Syndapin (APZ42_032511), Daphnia magna [A0A162D8J4]

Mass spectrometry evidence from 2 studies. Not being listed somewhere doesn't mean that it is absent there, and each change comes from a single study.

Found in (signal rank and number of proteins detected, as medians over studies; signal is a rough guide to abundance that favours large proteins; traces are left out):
• gut; rank 1400 of 5000 (1 study)
• whole body; rank 1400 of 4400 (1 study)
• whole organism; rank 1100 of 2300 (1 study)